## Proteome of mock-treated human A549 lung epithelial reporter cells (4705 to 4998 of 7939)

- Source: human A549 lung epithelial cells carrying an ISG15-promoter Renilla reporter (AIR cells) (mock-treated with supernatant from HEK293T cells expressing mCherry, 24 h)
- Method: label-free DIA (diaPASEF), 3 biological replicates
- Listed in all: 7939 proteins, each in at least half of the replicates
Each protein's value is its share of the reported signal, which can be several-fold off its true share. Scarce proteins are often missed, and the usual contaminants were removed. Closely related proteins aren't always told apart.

| Gene | Accession | Protein | Amount (ppm) |
| --- | --- | --- | --- |
| MADD | Q8WXG6 | MAP kinase-activating death domain protein | 42 |
| JUNB | P17275 | Transcription factor JunB | 42 |
| CHAF1A | Q13111 | Chromatin assembly factor 1 subunit A | 42 |
| MTMR2 | Q13614 | Phosphatidylinositol-3,5-bisphosphate 3-phosphatase MTMR2 | 42 |
| PDE8A | O60658 | High affinity cAMP-specific and IBMX-insensitive 3',5'-cyclic phosphodiesterase 8A | 42 |
| PTP4A2 | Q12974 | Protein tyrosine phosphatase type IVA 2 | 42 |
| BTAF1 | O14981 | TATA-binding protein-associated factor 172 | 42 |
| AMACR | Q9UHK6 | Alpha-methylacyl-CoA racemase | 42 |
| TGFB1I1 | O43294 | Transforming growth factor beta-1-induced transcript 1 protein | 42 |
| HMGN5 | P82970 | High mobility group nucleosome-binding domain-containing protein 5 | 42 |
| SERPINB8 | P50452 | Serpin B8 | 42 |
| CDC34 | P49427 | Ubiquitin-conjugating enzyme E2 R1 | 42 |
| TASOR | Q9UK61 | Protein TASOR | 42 |
| MTR | Q99707 | Methionine synthase | 42 |
| CNNM4 | Q6P4Q7 | Metal transporter CNNM4 | 42 |
| LENG8 | Q96PV6 | Leukocyte receptor cluster member 8 | 42 |
| KIDINS220 | Q9ULH0 | Kinase D-interacting substrate of 220 kDa | 42 |
| RBBP6 | Q7Z6E9 | E3 ubiquitin-protein ligase RBBP6 | 42 |
| PRUNE1 | Q86TP1 | Exopolyphosphatase PRUNE1 | 42 |
| BRD7 | Q9NPI1 | Bromodomain-containing protein 7 | 42 |
| WRAP53 | Q9BUR4 | Telomerase Cajal body protein 1 | 42 |
| RRP36 | Q96EU6 | Ribosomal RNA processing protein 36 homolog | 42 |
| URM1 | Q9BTM9 | Ubiquitin-related modifier 1 | 41 |
| SPC25 | Q9HBM1 | Kinetochore protein Spc25 | 41 |
| CENPK | Q9BS16 | Centromere protein K | 41 |
| RBM15B | Q8NDT2 | Putative RNA-binding protein 15B | 41 |
| AMZ2 | Q86W34 | Archaemetzincin-2 | 41 |
| R3HDM1 | Q15032 | R3H domain-containing protein 1 | 41 |
| CLK3 | P49761 | Dual specificity protein kinase CLK3 | 41 |
| ABHD5 | Q8WTS1 | 1-acylglycerol-3-phosphate O-acyltransferase ABHD5 | 41 |
| TM9SF1 | O15321 | Transmembrane 9 superfamily member 1 | 41 |
| USP25 | Q9UHP3 | Ubiquitin carboxyl-terminal hydrolase 25 | 41 |
| MOV10 | Q9HCE1 | Helicase MOV-10 | 41 |
| THAP12 | O43422 | 52 kDa repressor of the inhibitor of the protein kinase | 41 |
| RAD9A | Q99638 | Cell cycle checkpoint control protein RAD9A | 41 |
| RNPEPL1 | Q9HAU8 | Aminopeptidase RNPEPL1 | 41 |
| KIF3A | Q9Y496 | Kinesin-like protein KIF3A | 41 |
| ARRB1 | P49407 | Beta-arrestin-1 | 41 |
| UFSP2 | Q9NUQ7 | Ufm1-specific protease 2 | 41 |
| VWA8 | A3KMH1 | von Willebrand factor A domain-containing protein 8 | 41 |
| RAB22A | Q9UL26 | Ras-related protein Rab-22A | 41 |
| GUK1 | Q16774 | Guanylate kinase | 41 |
| HSF1 | Q00613 | Heat shock factor protein 1 | 41 |
| RICTOR | Q6R327 | Rapamycin-insensitive companion of mTOR | 41 |
| GET1 | O00258 | Guided entry of tail-anchored proteins factor 1 | 41 |
| ITPA | Q9BY32 | Inosine triphosphate pyrophosphatase | 41 |
| HID1 | Q8IV36 | Protein HID1 | 41 |
| VPS33A | Q96AX1 | Vacuolar protein sorting-associated protein 33A | 41 |
| MTMR12 | Q9C0I1 | Myotubularin-related protein 12 | 41 |
| ADCY9 | O60503 | Adenylate cyclase type 9 | 41 |
| PIK3R4 | Q99570 | Phosphoinositide 3-kinase regulatory subunit 4 | 41 |
| SGMS1 | Q86VZ5 | Phosphatidylcholine:ceramide cholinephosphotransferase 1 | 41 |
| PIN1 | Q13526 | Peptidyl-prolyl cis-trans isomerase NIMA-interacting 1 | 41 |
| TTI2 | Q6NXR4 | TELO2-interacting protein 2 | 41 |
| CNTNAP3 | Q9BZ76 | Contactin-associated protein-like 3 | 41 |
| RXRA | P19793 | Retinoic acid receptor RXR-alpha | 41 |
| EDC3 | Q96F86 | Enhancer of mRNA-decapping protein 3 | 41 |
| NOVA1 | P51513 | RNA-binding protein Nova-1 | 41 |
| MTG1 | Q9BT17 | Mitochondrial ribosome-associated GTPase 1 | 41 |
| CUX1 | P39880 | Homeobox protein cut-like 1 | 41 |
| PAPOLG | Q9BWT3 | Poly(A) polymerase gamma | 41 |
| PHKA1 | P46020 | Phosphorylase b kinase regulatory subunit alpha, skeletal muscle isoform | 41 |
| CHD1L | Q86WJ1 | Chromodomain-helicase-DNA-binding protein 1-like | 41 |
| TMEM231 | Q9H6L2 | Transmembrane protein 231 | 41 |
| UGT1A9 | O60656 | UDP-glucuronosyltransferase 1A9 | 41 |
| SLC4A4 | Q9Y6R1 | Electrogenic sodium bicarbonate cotransporter 1 | 41 |
| Y-FGCZCont00477 | Y-FGCZCont00477 |  | 41 |
| ARMT1 | Q9H993 | Damage-control phosphatase ARMT1 | 41 |
| MICAL2 | O94851 | [F-actin]-monooxygenase MICAL2 | 41 |
| SLC12A4 | Q9UP95 | Solute carrier family 12 member 4 | 41 |
| ZMYM3 | Q14202 | Zinc finger MYM-type protein 3 | 41 |
| CLP1 | Q92989 | Polyribonucleotide 5'-hydroxyl-kinase Clp1 | 41 |
| GPX4 | P36969 | Phospholipid hydroperoxide glutathione peroxidase GPX4 | 41 |
| BACC1 | Q8IXM2 | BPTF-associated chromatin complex component 1 | 41 |
| IGF2 | P01344 | Insulin-like growth factor 2 | 41 |
| HIF1AN | Q9NWT6 | Hypoxia-inducible factor 1-alpha inhibitor | 41 |
| LRCH4 | O75427 | Leucine-rich repeat and calponin homology domain-containing protein 4 | 41 |
| TAF1B | Q53T94 | TATA box-binding protein-associated factor RNA polymerase I subunit B | 41 |
| PHACTR2 | O75167 | Phosphatase and actin regulator 2 | 41 |
| GTPBP1 | O00178 | GTP-binding protein 1 | 41 |
| LIN9 | Q5TKA1 | Protein lin-9 homolog | 41 |
| HNF4A | P41235 | Hepatocyte nuclear factor 4-alpha | 41 |
| CIC | Q96RK0 | Protein capicua homolog | 41 |
| CCNE1 | P24864 | G1/S-specific cyclin-E1 | 41 |
| PRKAR2B | P31323 | cAMP-dependent protein kinase type II-beta regulatory subunit | 41 |
| VAV2 | P52735 | Guanine nucleotide exchange factor VAV2 | 41 |
| RABEP2 | Q9H5N1 | Rab GTPase-binding effector protein 2 | 41 |
| GFER | P55789 | FAD-linked sulfhydryl oxidase ALR | 41 |
| PISD | Q9UG56 | Phosphatidylserine decarboxylase proenzyme, mitochondrial | 41 |
| FOXRED2 | Q8IWF2 | FAD-dependent oxidoreductase domain-containing protein 2 | 41 |
| RPGR | Q92834 | X-linked retinitis pigmentosa GTPase regulator | 41 |
| COA7 | Q96BR5 | Cytochrome c oxidase assembly factor 7 | 41 |
| SELENOT | P62341 | Thioredoxin reductase-like selenoprotein T | 41 |
| NES | P48681 | Nestin | 41 |
| CNBP | P62633 | CCHC-type zinc finger nucleic acid binding protein | 41 |
| SNRNP27 | Q8WVK2 | U4/U6.U5 small nuclear ribonucleoprotein 27 kDa protein | 41 |
| ZC3H4 | Q9UPT8 | Zinc finger CCCH domain-containing protein 4 | 41 |
| EXOG | Q9Y2C4 | Nuclease EXOG, mitochondrial | 40 |
| NTN4 | Q9HB63 | Netrin-4 | 40 |
| BAZ2A | Q9UIF9 | Bromodomain adjacent to zinc finger domain protein 2A | 40 |
| TFPI2 | P48307 | Tissue factor pathway inhibitor 2 | 40 |
| FPGT | O14772 | Fucose-1-phosphate guanylyltransferase | 40 |
| HNF1B | P35680 | Hepatocyte nuclear factor 1-beta | 40 |
| AXL | P30530 | Tyrosine-protein kinase receptor UFO | 40 |
| ARRDC1 | Q8N5I2 | Arrestin domain-containing protein 1 | 40 |
| HAUS6 | Q7Z4H7 | HAUS augmin-like complex subunit 6 | 40 |
| B3GLCT | Q6Y288 | Beta-1,3-glucosyltransferase | 40 |
| PTCD1 | O75127 | Pentatricopeptide repeat-containing protein 1, mitochondrial | 40 |
| PI4K2A | Q9BTU6 | Phosphatidylinositol 4-kinase type 2-alpha | 40 |
| BCAR3 | O75815 | Breast cancer anti-estrogen resistance protein 3 | 40 |
| RNPC3 | Q96LT9 | RNA-binding region-containing protein 3 | 40 |
| CDC42BPA | Q5VT25 | Serine/threonine-protein kinase MRCK alpha | 40 |
| PDE4DIP | Q5VU43 | Myomegalin | 40 |
| AUH | Q13825 | Methylglutaconyl-CoA hydratase, mitochondrial | 40 |
| PEX13 | Q92968 | Peroxisomal membrane protein PEX13 | 40 |
| TMEM138 | Q9NPI0 | Transmembrane protein 138 | 40 |
| MRPL2 | Q5T653 | Large ribosomal subunit protein uL2m | 40 |
| DENND1A | Q8TEH3 | DENN domain-containing protein 1A | 40 |
| TMC5 | Q6UXY8 | Transmembrane channel-like protein 5 | 40 |
| FIZ1 | Q96SL8 | Flt3-interacting zinc finger protein 1 | 40 |
| MTM1 | Q13496 | Myotubularin | 40 |
| RNF34 | Q969K3 | E3 ubiquitin-protein ligase RNF34 | 40 |
| ELP6 | Q0PNE2 | Elongator complex protein 6 | 40 |
| BAG4 | O95429 | BAG family molecular chaperone regulator 4 | 40 |
| FRA10AC1 | Q70Z53 | Protein FRA10AC1 | 40 |
| ARID2 | Q68CP9 | AT-rich interactive domain-containing protein 2 | 40 |
| NFKBIB | Q15653 | NF-kappa-B inhibitor beta | 40 |
| BTBD10 | Q9BSF8 | BTB/POZ domain-containing protein 10 | 40 |
| USP4 | Q13107 | Ubiquitin carboxyl-terminal hydrolase 4 | 40 |
| KANK1 | Q14678 | KN motif and ankyrin repeat domain-containing protein 1 | 40 |
| SRI | P30626 | Sorcin | 40 |
| NCKIPSD | Q9NZQ3 | NCK-interacting protein with SH3 domain | 40 |
| BRD1 | O95696 | Bromodomain-containing protein 1 | 40 |
| MAGED1 | Q9Y5V3 | Melanoma-associated antigen D1 | 40 |
| INTS2 | Q9H0H0 | Integrator complex subunit 2 | 40 |
| GPHN | Q9NQX3 | Gephyrin | 40 |
| RIN2 | Q8WYP3 | Ras and Rab interactor 2 | 40 |
| H6PD | O95479 | GDH/6PGL endoplasmic bifunctional protein | 40 |
| CRTC3 | Q6UUV7 | CREB-regulated transcription coactivator 3 | 40 |
| CCDC61 | Q9Y6R9 | Centrosomal protein CCDC61 | 40 |
| SNX18 | Q96RF0 | Sorting nexin-18 | 40 |
| FAAP24 | Q9BTP7 | Fanconi anemia core complex-associated protein 24 | 40 |
| MARK2 | Q7KZI7 | Serine/threonine-protein kinase MARK2 | 40 |
| TSC22D4 | Q9Y3Q8 | TSC22 domain family protein 4 | 40 |
| RPS6KA4 | O75676 | Ribosomal protein S6 kinase alpha-4 | 40 |
| MTMR1 | Q13613 | Phosphatidylinositol-3-phosphate phosphatase MTMR1 | 40 |
| KLHL12 | Q53G59 | Kelch-like protein 12 | 40 |
| TIMM10 | P62072 | Mitochondrial import inner membrane translocase subunit Tim10 | 40 |
| ADGRG6 | Q86SQ4 | Adhesion G-protein coupled receptor G6 | 40 |
| CWC15 | Q9P013 | Spliceosome-associated protein CWC15 homolog | 40 |
| TMEM177 | Q53S58 | Transmembrane protein 177 | 40 |
| SLC38A7 | Q9NVC3 | Sodium-coupled neutral amino acid transporter 7 | 40 |
| USP28 | Q96RU2 | Ubiquitin carboxyl-terminal hydrolase 28 | 40 |
| HSPB8 | Q9UJY1 | Heat shock protein beta-8 | 40 |
| CRIM1 | Q9NZV1 | Cysteine-rich motor neuron 1 protein | 40 |
| TRPT1 | Q86TN4 | tRNA 2'-phosphotransferase 1 | 40 |
| DSCC1 | Q9BVC3 | Sister chromatid cohesion protein DCC1 | 40 |
| COG3 | Q96JB2 | Conserved oligomeric Golgi complex subunit 3 | 40 |
| MAP7D2 | Q96T17 | MAP7 domain-containing protein 2 | 40 |
| SELENOI | Q9C0D9 | Ethanolaminephosphotransferase 1 | 40 |
| SMPD4 | Q9NXE4 | Sphingomyelin phosphodiesterase 4 | 40 |
| GRAMD1C | Q8IYS0 | Protein Aster-C | 40 |
| SLC12A7 | Q9Y666 | Solute carrier family 12 member 7 | 40 |
| ARL6 | Q9H0F7 | ADP-ribosylation factor-like protein 6 | 40 |
| NRP2 | O60462 | Neuropilin-2 | 40 |
| PTMA | P06454 | Prothymosin alpha | 40 |
| RSPRY1 | Q96DX4 | RING finger and SPRY domain-containing protein 1 | 40 |
| B4GAT1 | O43505 | Beta-1,4-glucuronyltransferase 1 | 40 |
| INTS1 | Q8N201 | Integrator complex subunit 1 | 40 |
| PICK1 | Q9NRD5 | PRKCA-binding protein | 40 |
| RSBN1 | Q5VWQ0 | Lysine-specific demethylase 9 | 40 |
| ARHGAP5 | Q13017 | Rho GTPase-activating protein 5 | 40 |
| GALNT5 | Q7Z7M9 | Polypeptide N-acetylgalactosaminyltransferase 5 | 40 |
| NFIB | O00712 | Nuclear factor 1 B-type | 40 |
| CACUL1 | Q86Y37 | CDK2-associated and cullin domain-containing protein 1 | 40 |
| MTERF3 | Q96E29 | Transcription termination factor 3, mitochondrial | 40 |
| PAAT | Q9H8K7 | ATPase PAAT | 40 |
| WDR44 | Q5JSH3 | WD repeat-containing protein 44 | 40 |
| TSEN2 | Q8NCE0 | tRNA-splicing endonuclease subunit Sen2 | 40 |
| ANKRD2 | Q9GZV1 | Ankyrin repeat domain-containing protein 2 | 40 |
| EIF2D | P41214 | Eukaryotic translation initiation factor 2D | 40 |
| MINDY1 | Q8N5J2 | Ubiquitin carboxyl-terminal hydrolase MINDY-1 | 40 |
| FCSK | Q8N0W3 | L-fucose kinase | 40 |
| CDC25C | P30307 | M-phase inducer phosphatase 3 | 40 |
| ASB9 | Q96DX5 | Ankyrin repeat and SOCS box protein 9 | 40 |
| NF2 | P35240 | Merlin | 40 |
| AGGF1 | Q8N302 | Angiogenic factor with G patch and FHA domains 1 | 40 |
| SARM1 | Q6SZW1 | NAD(+) hydrolase SARM1 | 40 |
| PALM2AKAP2 | Q9Y2D5 | PALM2-AKAP2 fusion protein | 40 |
| GCNT3 | O95395 | Beta-1,3-galactosyl-O-glycosyl-glycoprotein beta-1,6-N-acetylglucosaminyltransferase 3 | 40 |
| ATAD1 | Q8NBU5 | Outer mitochondrial transmembrane helix translocase | 40 |
| FZR1 | Q9UM11 | Fizzy-related protein homolog | 40 |
| KIF3C | O14782 | Kinesin-like protein KIF3C | 40 |
| SPAG5 | Q96R06 | Sperm-associated antigen 5 | 40 |
| QSOX1 | O00391 | Sulfhydryl oxidase 1 | 39 |
| ABCB7 | O75027 | Iron-sulfur clusters transporter ABCB7, mitochondrial | 39 |
| FBXO28 | Q9NVF7 | F-box only protein 28 | 39 |
| GTF2H2 | Q13888 | General transcription factor IIH subunit 2 | 39 |
| RTCA | O00442 | RNA 3'-terminal phosphate cyclase | 39 |
| LRRC58 | Q96CX6 | Leucine-rich repeat-containing protein 58 | 39 |
| SURF1 | Q15526 | Surfeit locus protein 1 | 39 |
| ATP2B4 | P23634 | Plasma membrane calcium-transporting ATPase 4 | 39 |
| UBE2B | P63146 | Ubiquitin-conjugating enzyme E2 B | 39 |
| CABLES1 | Q8TDN4 | CDK5 and ABL1 enzyme substrate 1 | 39 |
| TPMT | P51580 | Thiopurine S-methyltransferase | 39 |
| DDX55 | Q8NHQ9 | ATP-dependent RNA helicase DDX55 | 39 |
| CAMKK2 | Q96RR4 | Calcium/calmodulin-dependent protein kinase kinase 2 | 39 |
| MBD1 | Q9UIS9 | Methyl-CpG-binding domain protein 1 | 39 |
| MST1R | Q04912 | Macrophage-stimulating protein receptor | 39 |
| MAGI1 | Q96QZ7 | Membrane-associated guanylate kinase, WW and PDZ domain-containing protein 1 | 39 |
| PALM | O75781 | Paralemmin-1 | 39 |
| WARS2 | Q9UGM6 | Tryptophan--tRNA ligase, mitochondrial | 39 |
| SH3RF1 | Q7Z6J0 | E3 ubiquitin-protein ligase SH3RF1 | 39 |
| MEX3C | Q5U5Q3 | RNA-binding E3 ubiquitin-protein ligase MEX3C | 39 |
| VIRMA | Q69YN4 | Protein virilizer homolog | 39 |
| FBXO21 | O94952 | F-box only protein 21 | 39 |
| PRR5 | P85299 | Proline-rich protein 5 | 39 |
| LDB1 | Q86U70 | LIM domain-binding protein 1 | 39 |
| CHN1 | P15882 | N-chimaerin | 39 |
| NBAS | A2RRP1 | NBAS subunit of NRZ tethering complex | 39 |
| LONP2 | Q86WA8 | Lon protease homolog 2, peroxisomal | 39 |
| CLCN7 | P51798 | H(+)/Cl(-) exchange transporter 7 | 39 |
| Y-FGCZCont00471 | Y-FGCZCont00471 |  | 39 |
| LANCL2 | Q9NS86 | LanC-like protein 2 | 39 |
| KATNA1 | O75449 | Katanin p60 ATPase-containing subunit A1 | 39 |
| AEN | Q8WTP8 | Apoptosis-enhancing nuclease | 39 |
| MED14 | O60244 | Mediator of RNA polymerase II transcription subunit 14 | 39 |
| CRTC1 | Q6UUV9 | CREB-regulated transcription coactivator 1 | 39 |
| STAT5B | P51692 | Signal transducer and activator of transcription 5B | 39 |
| PCF11 | O94913 | Pre-mRNA cleavage complex 2 protein Pcf11 | 39 |
| SMTN | P53814 | Smoothelin | 39 |
| ALAD | P13716 | Delta-aminolevulinic acid dehydratase | 39 |
| RABGGTB | P53611 | Geranylgeranyl transferase type-2 subunit beta | 39 |
| MTMR14 | Q8NCE2 | Phosphatidylinositol-3,5-bisphosphate 3-phosphatase MTMR14 | 39 |
| BRD9 | Q9H8M2 | Bromodomain-containing protein 9 | 39 |
| SEPTIN8 | Q92599 | Septin-8 | 39 |
| YTHDC2 | Q9H6S0 | 3'-5' RNA helicase YTHDC2 | 39 |
| POGLUT2 | Q6UW63 | Protein O-glucosyltransferase 2 | 39 |
| DNAJC14 | Q6Y2X3 | DnaJ homolog subfamily C member 14 | 39 |
| STIM2 | Q9P246 | Stromal interaction molecule 2 | 39 |
| DHTKD1 | Q96HY7 | 2-oxoadipate dehydrogenase complex component E1 | 39 |
| GSKIP | Q9P0R6 | GSK3B-interacting protein | 39 |
| ARFRP1 | Q13795 | ADP-ribosylation factor-related protein 1 | 39 |
| LIMD1 | Q9UGP4 | LIM domain-containing protein 1 | 39 |
| INPP1 | P49441 | Inositol polyphosphate 1-phosphatase | 39 |
| NOL4L | Q96MY1 | Nucleolar protein 4-like | 39 |
| PSMB9 | P28065 | Proteasome subunit beta type-9 | 39 |
| TSC2 | P49815 | Tuberin | 39 |
| AFDN | P55196 | Afadin | 39 |
| USP13 | Q92995 | Ubiquitin carboxyl-terminal hydrolase 13 | 39 |
| PBRM1 | Q86U86 | Protein polybromo-1 | 39 |
| S100PBP | Q96BU1 | S100P-binding protein | 39 |
| HEATR6 | Q6AI08 | HEAT repeat-containing protein 6 | 39 |
| SIK1B | A0A0B4J2F2 |  | 39 |
| LSR | Q86X29 | Lipolysis-stimulated lipoprotein receptor | 39 |
| TTC19 | Q6DKK2 | Tetratricopeptide repeat protein 19, mitochondrial | 39 |
| RGPD8 | O14715 | RANBP2-like and GRIP domain-containing protein 8 | 39 |
| COA1 | Q9GZY4 | Cytochrome c oxidase assembly factor 1 homolog | 39 |
| FBXO6 | Q9NRD1 | F-box only protein 6 | 39 |
| COG8 | Q96MW5 | Conserved oligomeric Golgi complex subunit 8 | 39 |
| CDC26 | Q8NHZ8 | Anaphase-promoting complex subunit CDC26 | 39 |
| TAF3 | Q5VWG9 | Transcription initiation factor TFIID subunit 3 | 39 |
| U2AF1 | Q01081 | Splicing factor U2AF 35 kDa subunit | 39 |
| CSF1 | P09603 | Macrophage colony-stimulating factor 1 | 39 |
| INTS11 | Q5TA45 | Integrator complex subunit 11 | 39 |
| ABRAXAS1 | Q6UWZ7 | BRCA1-A complex subunit Abraxas 1 | 39 |
| SUDS3 | Q9H7L9 | Sin3 histone deacetylase corepressor complex component SDS3 | 39 |
| CARM1 | Q86X55 | Histone-arginine methyltransferase CARM1 | 39 |
| SEC62 | Q99442 | Translocation protein SEC62 | 39 |
| AKAP10 | O43572 | A-kinase anchor protein 10, mitochondrial | 39 |
| HAUS4 | Q9H6D7 | HAUS augmin-like complex subunit 4 | 39 |
| Y-FGCZCont00313 | Y-FGCZCont00313 |  | 39 |
| PRMT7 | Q9NVM4 | Protein arginine N-methyltransferase 7 | 39 |
| FBXO4 | Q9UKT5 | F-box only protein 4 | 39 |
| RB1 | P06400 | Retinoblastoma-associated protein | 39 |
| TRIM11 | Q96F44 | E3 ubiquitin-protein ligase TRIM11 | 38 |
| MKLN1 | Q9UL63 | Muskelin | 38 |
| UBE3C | Q15386 | Ubiquitin-protein ligase E3C | 38 |
| CDKN2AIP | Q9NXV6 | CDKN2A-interacting protein | 38 |
| RIC8B | Q9NVN3 | Chaperone Ric-8B | 38 |
| MRPS24 | Q96EL2 | Small ribosomal subunit protein uS3m | 38 |
| SLC25A40 | Q8TBP6 | Mitochondrial glutathione transporter SLC25A40 | 38 |
| ALDH1L1 | O75891 | Cytosolic 10-formyltetrahydrofolate dehydrogenase | 38 |
| TGFB2 | P61812 | Transforming growth factor beta-2 proprotein | 38 |
| FAM8A1 | Q9UBU6 | Protein FAM8A1 | 38 |
| MOCS3 | O95396 | Adenylyltransferase and sulfurtransferase MOCS3 | 38 |
| TNRC6B | Q9UPQ9 | Trinucleotide repeat-containing gene 6B protein | 38 |
| TIPIN | Q9BVW5 | TIMELESS-interacting protein | 38 |
| ANKRD17 | O75179 | Ankyrin repeat domain-containing protein 17 | 38 |
| ZNF609 | O15014 | Zinc finger protein 609 | 38 |
| CNOT8 | Q9UFF9 | CCR4-NOT transcription complex subunit 8 | 38 |
| AK5 | Q9Y6K8 | Adenylate kinase isoenzyme 5 | 38 |
| USE1 | Q9NZ43 | Vesicle transport protein USE1 | 38 |
| GABARAPL2 | P60520 | Gamma-aminobutyric acid receptor-associated protein-like 2 | 38 |